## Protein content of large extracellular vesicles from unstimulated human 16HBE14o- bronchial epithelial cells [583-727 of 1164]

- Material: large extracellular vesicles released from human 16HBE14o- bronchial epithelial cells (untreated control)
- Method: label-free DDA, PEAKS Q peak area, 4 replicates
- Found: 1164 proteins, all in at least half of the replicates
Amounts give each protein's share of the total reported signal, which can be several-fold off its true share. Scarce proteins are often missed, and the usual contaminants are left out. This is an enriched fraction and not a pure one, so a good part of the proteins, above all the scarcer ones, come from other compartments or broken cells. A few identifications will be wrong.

{"rank": 583, "symbol": "RBBP4", "accession": "Q09028", "description": "Histone-binding protein RBBP4", "amount (ppm)": 130, "annotated in": "nucleus and chromosome"}
{"rank": 584, "symbol": "SUMO2", "accession": "P61956", "description": "Small ubiquitin-related modifier 2", "amount (ppm)": 130, "annotated in": "nucleus and pml body"}
{"rank": 585, "symbol": "GSTO1", "accession": "P78417", "description": "Glutathione S-transferase omega-1", "amount (ppm)": 130, "annotated in": "cytoplasm and cytosol"}
{"rank": 586, "symbol": "RANGAP1", "accession": "P46060", "description": "Ran GTPase-activating protein 1", "amount (ppm)": 120, "annotated in": "cytoplasm and nucleus"}
{"rank": 587, "symbol": "ADH5", "accession": "P11766", "description": "Alcohol dehydrogenase class-3", "amount (ppm)": 120, "annotated in": "cytoplasm"}
{"rank": 588, "symbol": "SNAP23", "accession": "O00161", "description": "Synaptosomal-associated protein 23", "amount (ppm)": 120, "annotated in": "cell membrane and synapse"}
{"rank": 589, "symbol": "PABPC1", "accession": "P11940", "description": "Polyadenylate-binding protein 1", "amount (ppm)": 120, "annotated in": "cytoplasm and stress granule"}
{"rank": 590, "symbol": "LRBA", "accession": "P50851", "description": "Lipopolysaccharide-responsive and beige-like anchor protein", "amount (ppm)": 120, "annotated in": "cell membrane and endoplasmic reticulum"}
{"rank": 591, "symbol": "CLTA", "accession": "P09496", "description": "Clathrin light chain A", "amount (ppm)": 120, "annotated in": "cytoplasmic vesicle membrane and membrane"}
{"rank": 592, "symbol": "FAM3C", "accession": "Q92520", "description": "Protein FAM3C", "amount (ppm)": 120, "annotated in": "secreted and cytoplasmic vesicle"}
{"rank": 593, "symbol": "EIF3A", "accession": "Q14152", "description": "Eukaryotic translation initiation factor 3 subunit A", "amount (ppm)": 120, "annotated in": "cytoplasm"}
{"rank": 594, "symbol": "PFKP", "accession": "Q01813", "description": "ATP-dependent 6-phosphofructokinase, platelet type", "amount (ppm)": 120, "annotated in": "cytoplasm"}
{"rank": 595, "symbol": "SSBP1", "accession": "Q04837", "description": "Single-stranded DNA-binding protein, mitochondrial", "amount (ppm)": 120, "annotated in": "mitochondrion"}
{"rank": 596, "symbol": "GGCT", "accession": "O75223", "description": "Gamma-glutamylcyclotransferase", "amount (ppm)": 120, "annotated in": ""}
{"rank": 597, "symbol": "SCYL1", "accession": "Q96KG9", "description": "N-terminal kinase-like protein", "amount (ppm)": 120, "annotated in": "cytoplasm and cytoskeleton"}
{"rank": 598, "symbol": "SAR1A", "accession": "Q9NR31", "description": "Small COPII coat GTPase SAR1A", "amount (ppm)": 120, "annotated in": "endoplasmic reticulum and Golgi"}
{"rank": 599, "symbol": "EGFR", "accession": "P00533", "description": "Epidermal growth factor receptor", "amount (ppm)": 120, "annotated in": "cell membrane and endoplasmic reticulum"}
{"rank": 600, "symbol": "KPNA2", "accession": "P52292", "description": "Importin subunit alpha-1", "amount (ppm)": 120, "annotated in": "cytoplasm and nucleus"}
{"rank": 601, "symbol": "CACYBP", "accession": "Q9HB71", "description": "Calcyclin-binding protein", "amount (ppm)": 110, "annotated in": "nucleus and cytoplasm"}
{"rank": 602, "symbol": "GNAI2", "accession": "P04899", "description": "Guanine nucleotide-binding protein G(i) subunit alpha-2", "amount (ppm)": 110, "annotated in": "cytoplasm and cytoskeleton"}
{"rank": 603, "symbol": "PPT1", "accession": "P50897", "description": "Palmitoyl-protein thioesterase 1", "amount (ppm)": 110, "annotated in": "lysosome and secreted"}
{"rank": 604, "symbol": "PPP1CB", "accession": "P62140", "description": "Serine/threonine-protein phosphatase PP1-beta catalytic subunit", "amount (ppm)": 110, "annotated in": "cytoplasm and nucleus"}
{"rank": 605, "symbol": "PYGB", "accession": "P11216", "description": "Glycogen phosphorylase, brain form", "amount (ppm)": 110, "annotated in": ""}
{"rank": 606, "symbol": "UBE2K", "accession": "P61086", "description": "Ubiquitin-conjugating enzyme E2 K", "amount (ppm)": 110, "annotated in": "cytoplasm"}
{"rank": 607, "symbol": "FAU", "accession": "P62861", "description": "Ubiquitin-like FUBI-ribosomal protein eS30 fusion protein", "amount (ppm)": 110, "annotated in": "cytoplasm and nucleus"}
{"rank": 608, "symbol": "TBCA", "accession": "O75347", "description": "Tubulin-specific chaperone A", "amount (ppm)": 110, "annotated in": "cytoplasm and cytoskeleton"}
{"rank": 609, "symbol": "RPL24", "accession": "P83731", "description": "Large ribosomal subunit protein eL24", "amount (ppm)": 110, "annotated in": "cytoplasm"}
{"rank": 610, "symbol": "ARF4", "accession": "P18085", "description": "ADP-ribosylation factor 4", "amount (ppm)": 110, "annotated in": "Golgi and membrane"}
{"rank": 611, "symbol": "DBNL", "accession": "Q9UJU6", "description": "Drebrin-like protein", "amount (ppm)": 110, "annotated in": "cytoplasm and cytoskeleton"}
{"rank": 612, "symbol": "ARHGDIB", "accession": "P52566", "description": "Rho GDP-dissociation inhibitor 2", "amount (ppm)": 110, "annotated in": "cytoplasm and cytosol"}
{"rank": 613, "symbol": "RPL11", "accession": "P62913", "description": "Large ribosomal subunit protein uL5", "amount (ppm)": 110, "annotated in": "nucleus and nucleolus"}
{"rank": 614, "symbol": "APEX1", "accession": "P27695", "description": "DNA repair nuclease/redox regulator APEX1", "amount (ppm)": 110, "annotated in": "nucleus and nucleolus"}
{"rank": 615, "symbol": "CAV1", "accession": "Q03135", "description": "Caveolin-1", "amount (ppm)": 110, "annotated in": "Golgi and cell membrane"}
{"rank": 616, "symbol": "CLTB", "accession": "P09497", "description": "Clathrin light chain B", "amount (ppm)": 110, "annotated in": "cytoplasmic vesicle membrane and membrane"}
{"rank": 617, "symbol": "SKP1", "accession": "P63208", "description": "S-phase kinase-associated protein 1", "amount (ppm)": 110, "annotated in": ""}
{"rank": 618, "symbol": "FKBP1A", "accession": "P62942", "description": "Peptidyl-prolyl cis-trans isomerase FKBP1A", "amount (ppm)": 110, "annotated in": "cytoplasm and cytosol"}
{"rank": 619, "symbol": "DBI", "accession": "P07108", "description": "Acyl-CoA-binding protein", "amount (ppm)": 110, "annotated in": "endoplasmic reticulum and Golgi"}
{"rank": 620, "symbol": "H2BC11", "accession": "P06899", "description": "Histone H2B type 1-J", "amount (ppm)": 110, "annotated in": "nucleus and chromosome"}
{"rank": 621, "symbol": "NUCB1", "accession": "Q02818", "description": "Nucleobindin-1", "amount (ppm)": 110, "annotated in": "Golgi and cytoplasm"}
{"rank": 622, "symbol": "DDX1", "accession": "Q92499", "description": "ATP-dependent RNA helicase DDX1", "amount (ppm)": 110, "annotated in": "nucleus and cytoplasm"}
{"rank": 623, "symbol": "YBX3", "accession": "P16989", "description": "Y-box-binding protein 3", "amount (ppm)": 100, "annotated in": "cytoplasm and nucleus"}
{"rank": 624, "symbol": "CHMP1A", "accession": "Q9HD42", "description": "Charged multivesicular body protein 1a", "amount (ppm)": 100, "annotated in": "cytoplasm and endosome membrane"}
{"rank": 625, "symbol": "DENR", "accession": "O43583", "description": "Density-regulated protein", "amount (ppm)": 100, "annotated in": "cytoplasm"}
{"rank": 626, "symbol": "PSMC5", "accession": "P62195", "description": "26S proteasome regulatory subunit 8", "amount (ppm)": 100, "annotated in": "cytoplasm and nucleus"}
{"rank": 627, "symbol": "RPS15", "accession": "P62841", "description": "Small ribosomal subunit protein uS19", "amount (ppm)": 100, "annotated in": "cytoplasm"}
{"rank": 628, "symbol": "NARS1", "accession": "O43776", "description": "Asparagine--tRNA ligase, cytoplasmic", "amount (ppm)": 100, "annotated in": "cytoplasm"}
{"rank": 629, "symbol": "CNN3", "accession": "Q15417", "description": "Calponin-3", "amount (ppm)": 100, "annotated in": ""}
{"rank": 630, "symbol": "PSMB7", "accession": "Q99436", "description": "Proteasome subunit beta type-7", "amount (ppm)": 100, "annotated in": "cytoplasm and nucleus"}
{"rank": 631, "symbol": "GMPS", "accession": "P49915", "description": "GMP synthase [glutamine-hydrolyzing]", "amount (ppm)": 100, "annotated in": "cytoplasm and cytosol"}
{"rank": 632, "symbol": "RPL37A", "accession": "P61513", "description": "Large ribosomal subunit protein eL43", "amount (ppm)": 100, "annotated in": "cytoplasm"}
{"rank": 633, "symbol": "DNAJA2", "accession": "O60884", "description": "DnaJ homolog subfamily A member 2", "amount (ppm)": 100, "annotated in": "membrane"}
{"rank": 634, "symbol": "DDX39B", "accession": "Q13838", "description": "Spliceosome RNA helicase DDX39B", "amount (ppm)": 100, "annotated in": "nucleus and cytoplasm"}
{"rank": 635, "symbol": "SLC43A3", "accession": "Q8NBI5", "description": "Equilibrative nucleobase transporter 1", "amount (ppm)": 100, "annotated in": "basolateral cell membrane"}
{"rank": 636, "symbol": "SLC16A3", "accession": "O15427", "description": "Monocarboxylate transporter 4", "amount (ppm)": 100, "annotated in": "cell membrane and basolateral cell membrane"}
{"rank": 637, "symbol": "HAT1", "accession": "O14929", "description": "Histone acetyltransferase type B catalytic subunit", "amount (ppm)": 99, "annotated in": "nucleus and mitochondrion"}
{"rank": 638, "symbol": "HNRNPUL2", "accession": "Q1KMD3", "description": "Heterogeneous nuclear ribonucleoprotein U-like protein 2", "amount (ppm)": 99, "annotated in": "nucleus"}
{"rank": 639, "symbol": "S100A14", "accession": "Q9HCY8", "description": "Protein S100-A14", "amount (ppm)": 99, "annotated in": "cytoplasm"}
{"rank": 640, "symbol": "DPYSL2", "accession": "Q16555", "description": "Dihydropyrimidinase-related protein 2", "amount (ppm)": 98, "annotated in": "cytoplasm and cytosol"}
{"rank": 641, "symbol": "LOXL2", "accession": "Q9Y4K0", "description": "Lysyl oxidase homolog 2", "amount (ppm)": 98, "annotated in": "secreted and extracellular space"}
{"rank": 642, "symbol": "RPL36", "accession": "Q9Y3U8", "description": "Large ribosomal subunit protein eL36", "amount (ppm)": 98, "annotated in": "cytoplasm and cytosol"}
{"rank": 643, "symbol": "PSMB8", "accession": "P28062", "description": "Proteasome subunit beta type-8", "amount (ppm)": 98, "annotated in": "cytoplasm and nucleus"}
{"rank": 644, "symbol": "SYNE2", "accession": "Q8WXH0", "description": "Nesprin-2", "amount (ppm)": 98, "annotated in": "nucleus and sarcoplasmic reticulum membrane"}
{"rank": 645, "symbol": "LAP3", "accession": "P28838", "description": "Cytosol aminopeptidase", "amount (ppm)": 98, "annotated in": "cytoplasm"}
{"rank": 646, "symbol": "ARCN1", "accession": "P48444", "description": "Coatomer subunit delta", "amount (ppm)": 97, "annotated in": "cytoplasm and Golgi"}
{"rank": 647, "symbol": "NONO", "accession": "Q15233", "description": "Non-POU domain-containing octamer-binding protein", "amount (ppm)": 95, "annotated in": "nucleus and nucleolus"}
{"rank": 648, "symbol": "GNPDA1", "accession": "P46926", "description": "Glucosamine-6-phosphate deaminase 1", "amount (ppm)": 95, "annotated in": "cytoplasm"}
{"rank": 649, "symbol": "PSMD13", "accession": "Q9UNM6", "description": "26S proteasome non-ATPase regulatory subunit 13", "amount (ppm)": 95, "annotated in": ""}
{"rank": 650, "symbol": "DYNC1I2", "accession": "Q13409", "description": "Cytoplasmic dynein 1 intermediate chain 2", "amount (ppm)": 94, "annotated in": "cytoplasm and cytoskeleton"}
{"rank": 651, "symbol": "PFDN5", "accession": "Q99471", "description": "Prefoldin subunit 5", "amount (ppm)": 94, "annotated in": "nucleus and cytoplasm"}
{"rank": 652, "symbol": "PLSCR1", "accession": "O15162", "description": "Phospholipid scramblase 1", "amount (ppm)": 94, "annotated in": "cell membrane and nucleus"}
{"rank": 653, "symbol": "ANXA7", "accession": "P20073", "description": "Annexin A7", "amount (ppm)": 93, "annotated in": ""}
{"rank": 654, "symbol": "PDCD10", "accession": "Q9BUL8", "description": "Programmed cell death protein 10", "amount (ppm)": 93, "annotated in": "cytoplasm and Golgi"}
{"rank": 655, "symbol": "PSMD12", "accession": "O00232", "description": "26S proteasome non-ATPase regulatory subunit 12", "amount (ppm)": 92, "annotated in": ""}
{"rank": 656, "symbol": "ACOT7", "accession": "O00154", "description": "Cytosolic acyl coenzyme A thioester hydrolase", "amount (ppm)": 92, "annotated in": "cytoplasm and cytosol"}
{"rank": 657, "symbol": "CTPS1", "accession": "P17812", "description": "CTP synthase 1", "amount (ppm)": 91, "annotated in": "cytoplasm and cytosol"}
{"rank": 658, "symbol": "SPINT1", "accession": "O43278", "description": "Kunitz-type protease inhibitor 1", "amount (ppm)": 91, "annotated in": "secreted and cytoplasm"}
{"rank": 659, "symbol": "AK2", "accession": "P54819", "description": "Adenylate kinase 2, mitochondrial", "amount (ppm)": 91, "annotated in": "mitochondrion"}
{"rank": 660, "symbol": "DCXR", "accession": "Q7Z4W1", "description": "L-xylulose reductase", "amount (ppm)": 91, "annotated in": "membrane"}
{"rank": 661, "symbol": "HSPBP1", "accession": "Q9NZL4", "description": "Hsp70-binding protein 1", "amount (ppm)": 90, "annotated in": ""}
{"rank": 662, "symbol": "STK3", "accession": "Q13188", "description": "Serine/threonine-protein kinase 3", "amount (ppm)": 89, "annotated in": "cytoplasm and nucleus"}
{"rank": 663, "symbol": "SNRPG", "accession": "P62308", "description": "Small nuclear ribonucleoprotein G", "amount (ppm)": 88, "annotated in": "cytoplasm and cytosol"}
{"rank": 664, "symbol": "DTYMK", "accession": "P23919", "description": "Thymidylate kinase", "amount (ppm)": 87, "annotated in": ""}
{"rank": 665, "symbol": "CLINT1", "accession": "Q14677", "description": "Clathrin interactor 1", "amount (ppm)": 87, "annotated in": "cytoplasm and perinuclear region"}
{"rank": 666, "symbol": "LSR", "accession": "Q86X29", "description": "Lipolysis-stimulated lipoprotein receptor", "amount (ppm)": 87, "annotated in": "cell membrane and cell junction"}
{"rank": 667, "symbol": "UGGT1", "accession": "Q9NYU2", "description": "UDP-glucose:glycoprotein glucosyltransferase 1", "amount (ppm)": 87, "annotated in": "endoplasmic reticulum"}
{"rank": 668, "symbol": "PSMB9", "accession": "P28065", "description": "Proteasome subunit beta type-9", "amount (ppm)": 86, "annotated in": "cytoplasm and nucleus"}
{"rank": 669, "symbol": "RDX", "accession": "P35241", "description": "Radixin", "amount (ppm)": 86, "annotated in": "cell membrane and cytoplasm"}
{"rank": 670, "symbol": "PXDN", "accession": "Q92626", "description": "Peroxidasin homolog", "amount (ppm)": 86, "annotated in": "secreted and extracellular space"}
{"rank": 671, "symbol": "RAB5B", "accession": "P61020", "description": "Ras-related protein Rab-5B", "amount (ppm)": 86, "annotated in": "cell membrane and early endosome membrane"}
{"rank": 672, "symbol": "VPS29", "accession": "Q9UBQ0", "description": "Vacuolar protein sorting-associated protein 29", "amount (ppm)": 86, "annotated in": "cytoplasm and membrane"}
{"rank": 673, "symbol": "ASS1", "accession": "P00966", "description": "Argininosuccinate synthase", "amount (ppm)": 85, "annotated in": "cytoplasm and cytosol"}
{"rank": 674, "symbol": "AHNAK2", "accession": "Q8IVF2", "description": "Protein AHNAK2", "amount (ppm)": 85, "annotated in": "nucleus"}
{"rank": 675, "symbol": "RALY", "accession": "Q9UKM9", "description": "RNA-binding protein Raly", "amount (ppm)": 85, "annotated in": "nucleus"}
{"rank": 676, "symbol": "ETHE1", "accession": "O95571", "description": "Persulfide dioxygenase ETHE1, mitochondrial", "amount (ppm)": 85, "annotated in": "cytoplasm and nucleus"}
{"rank": 677, "symbol": "EHD4", "accession": "Q9H223", "description": "EH domain-containing protein 4", "amount (ppm)": 85, "annotated in": "early endosome membrane and recycling endosome membrane"}
{"rank": 678, "symbol": "BZW1", "accession": "Q7L1Q6", "description": "eIF5-mimic protein 2", "amount (ppm)": 85, "annotated in": ""}
{"rank": 679, "symbol": "NAGK", "accession": "Q9UJ70", "description": "N-acetyl-D-glucosamine kinase", "amount (ppm)": 84, "annotated in": ""}
{"rank": 680, "symbol": "RPL31", "accession": "P62899", "description": "Large ribosomal subunit protein eL31", "amount (ppm)": 84, "annotated in": "cytoplasm"}
{"rank": 681, "symbol": "ANP32E", "accession": "Q9BTT0", "description": "Acidic leucine-rich nuclear phosphoprotein 32 family member E", "amount (ppm)": 83, "annotated in": "cytoplasm and nucleus"}
{"rank": 682, "symbol": "ALDH1A3", "accession": "P47895", "description": "Retinaldehyde dehydrogenase 3", "amount (ppm)": 83, "annotated in": "cytoplasm"}
{"rank": 683, "symbol": "TNPO1", "accession": "Q92973", "description": "Transportin-1", "amount (ppm)": 83, "annotated in": "cytoplasm and nucleus"}
{"rank": 684, "symbol": "ITGB4", "accession": "P16144", "description": "Integrin beta-4", "amount (ppm)": 83, "annotated in": "cell membrane and cell junction"}
{"rank": 685, "symbol": "PSMD3", "accession": "O43242", "description": "26S proteasome non-ATPase regulatory subunit 3", "amount (ppm)": 83, "annotated in": ""}
{"rank": 686, "symbol": "RHEB", "accession": "Q15382", "description": "GTP-binding protein Rheb", "amount (ppm)": 83, "annotated in": "endomembrane system and lysosome"}
{"rank": 687, "symbol": "ADAM9", "accession": "Q13443", "description": "Disintegrin and metalloproteinase domain-containing protein 9", "amount (ppm)": 83, "annotated in": "cell membrane and secreted"}
{"rank": 688, "symbol": "DIAPH1", "accession": "O60610", "description": "Protein diaphanous homolog 1", "amount (ppm)": 83, "annotated in": "cell membrane and cell projection"}
{"rank": 689, "symbol": "PFN2", "accession": "P35080", "description": "Profilin-2", "amount (ppm)": 82, "annotated in": "cytoplasm and cytoskeleton"}
{"rank": 690, "symbol": "NUDT21", "accession": "O43809", "description": "Cleavage and polyadenylation specificity factor subunit 5", "amount (ppm)": 82, "annotated in": "nucleus and cytoplasm"}
{"rank": 691, "symbol": "PFDN2", "accession": "Q9UHV9", "description": "Prefoldin subunit 2", "amount (ppm)": 82, "annotated in": "nucleus and cytoplasm"}
{"rank": 692, "symbol": "RPA2", "accession": "P15927", "description": "Replication protein A 32 kDa subunit", "amount (ppm)": 82, "annotated in": "nucleus and pml body"}
{"rank": 693, "symbol": "CHMP4A", "accession": "Q9BY43", "description": "Charged multivesicular body protein 4a", "amount (ppm)": 82, "annotated in": "cytoplasmic vesicle membrane and late endosome membrane"}
{"rank": 694, "symbol": "CAD", "accession": "P27708", "description": "Multifunctional protein CAD", "amount (ppm)": 81, "annotated in": "cytoplasm and nucleus"}
{"rank": 695, "symbol": "RAB35", "accession": "Q15286", "description": "Ras-related protein Rab-35", "amount (ppm)": 80, "annotated in": "cell membrane and membrane"}
{"rank": 696, "symbol": "SERPINB6", "accession": "P35237", "description": "Serpin B6", "amount (ppm)": 80, "annotated in": "cytoplasm"}
{"rank": 697, "symbol": "PAFAH1B1", "accession": "P43034", "description": "Platelet-activating factor acetylhydrolase IB subunit beta", "amount (ppm)": 80, "annotated in": "cytoplasm and cytoskeleton"}
{"rank": 698, "symbol": "TJP2", "accession": "Q9UDY2", "description": "Tight junction protein 2", "amount (ppm)": 80, "annotated in": "cell junction and adherens junction"}
{"rank": 699, "symbol": "CYRIB", "accession": "Q9NUQ9", "description": "CYFIP-related Rac1 interactor B", "amount (ppm)": 79, "annotated in": "membrane and mitochondrion"}
{"rank": 700, "symbol": "DNAJC3", "accession": "Q13217", "description": "DnaJ homolog subfamily C member 3", "amount (ppm)": 78, "annotated in": "endoplasmic reticulum"}
{"rank": 701, "symbol": "LAMB3", "accession": "Q13751", "description": "Laminin subunit beta-3", "amount (ppm)": 77, "annotated in": "secreted and extracellular space"}
{"rank": 702, "symbol": "QARS1", "accession": "P47897", "description": "Glutamine--tRNA ligase", "amount (ppm)": 76, "annotated in": "cytoplasm and cytosol"}
{"rank": 703, "symbol": "SCRN1", "accession": "Q12765", "description": "Secernin-1", "amount (ppm)": 76, "annotated in": "cytoplasm"}
{"rank": 704, "symbol": "SEPTIN11", "accession": "Q9NVA2", "description": "Septin-11", "amount (ppm)": 76, "annotated in": "cytoplasm and cytoskeleton"}
{"rank": 705, "symbol": "PSMB5", "accession": "P28074", "description": "Proteasome subunit beta type-5", "amount (ppm)": 76, "annotated in": "cytoplasm and nucleus"}
{"rank": 706, "symbol": "DDT", "accession": "P30046", "description": "D-dopachrome decarboxylase", "amount (ppm)": 75, "annotated in": "cytoplasm"}
{"rank": 707, "symbol": "PCMT1", "accession": "P22061", "description": "Protein-L-isoaspartate(D-aspartate) O-methyltransferase", "amount (ppm)": 75, "annotated in": "cytoplasm and cytosol"}
{"rank": 708, "symbol": "ADIRF", "accession": "Q15847", "description": "Adipogenesis regulatory factor", "amount (ppm)": 75, "annotated in": "nucleus"}
{"rank": 709, "symbol": "COPS4", "accession": "Q9BT78", "description": "COP9 signalosome complex subunit 4", "amount (ppm)": 75, "annotated in": "cytoplasm and nucleus"}
{"rank": 710, "symbol": "GCN1", "accession": "Q92616", "description": "Stalled ribosome sensor GCN1", "amount (ppm)": 74, "annotated in": "cytoplasm"}
{"rank": 711, "symbol": "ARHGDIA", "accession": "P52565", "description": "Rho GDP-dissociation inhibitor 1", "amount (ppm)": 74, "annotated in": "cytoplasm"}
{"rank": 712, "symbol": "SNU13", "accession": "P55769", "description": "NHP2-like protein 1", "amount (ppm)": 74, "annotated in": "nucleus and nucleolus"}
{"rank": 713, "symbol": "NPLOC4", "accession": "Q8TAT6", "description": "Nuclear protein localization protein 4 homolog", "amount (ppm)": 73, "annotated in": "cytoplasm and cytosol"}
{"rank": 714, "symbol": "FTH1", "accession": "P02794", "description": "Ferritin heavy chain", "amount (ppm)": 73, "annotated in": "cytoplasm and lysosome"}
{"rank": 715, "symbol": "EIF3K", "accession": "Q9UBQ5", "description": "Eukaryotic translation initiation factor 3 subunit K", "amount (ppm)": 73, "annotated in": "nucleus and cytoplasm"}
{"rank": 716, "symbol": "GFPT2", "accession": "O94808", "description": "Glutamine--fructose-6-phosphate aminotransferase [isomerizing] 2", "amount (ppm)": 73, "annotated in": ""}
{"rank": 717, "symbol": "CRABP2", "accession": "P29373", "description": "Cellular retinoic acid-binding protein 2", "amount (ppm)": 73, "annotated in": "cytoplasm and endoplasmic reticulum"}
{"rank": 718, "symbol": "PICALM", "accession": "Q13492", "description": "Phosphatidylinositol-binding clathrin assembly protein", "amount (ppm)": 73, "annotated in": "cell membrane and membrane"}
{"rank": 719, "symbol": "EIF3C", "accession": "Q99613", "description": "Eukaryotic translation initiation factor 3 subunit C", "amount (ppm)": 73, "annotated in": "cytoplasm"}
{"rank": 720, "symbol": "HSPD1", "accession": "P10809", "description": "60 kDa heat shock protein, mitochondrial", "amount (ppm)": 72, "annotated in": "mitochondrion"}
{"rank": 721, "symbol": "ATP5F1A", "accession": "P25705", "description": "ATP synthase F(1) complex subunit alpha, mitochondrial", "amount (ppm)": 71, "annotated in": "mitochondrion and cell membrane"}
{"rank": 722, "symbol": "KARS1", "accession": "Q15046", "description": "Lysine--tRNA ligase", "amount (ppm)": 70, "annotated in": "cytoplasm and cytosol"}
{"rank": 723, "symbol": "ACP1", "accession": "P24666", "description": "Low molecular weight phosphotyrosine protein phosphatase", "amount (ppm)": 70, "annotated in": "cytoplasm"}
{"rank": 724, "symbol": "SUGT1", "accession": "Q9Y2Z0", "description": "Protein SGT1 homolog", "amount (ppm)": 70, "annotated in": "cytoplasm and nucleus"}
{"rank": 725, "symbol": "GRHPR", "accession": "Q9UBQ7", "description": "Glyoxylate reductase/hydroxypyruvate reductase", "amount (ppm)": 69, "annotated in": ""}
{"rank": 726, "symbol": "NAPRT", "accession": "Q6XQN6", "description": "Nicotinate phosphoribosyltransferase", "amount (ppm)": 69, "annotated in": "cytoplasm and cytosol"}
{"rank": 727, "symbol": "PSME4", "accession": "Q14997", "description": "Proteasome activator complex subunit 4", "amount (ppm)": 69, "annotated in": "cytoplasm and cytosol"}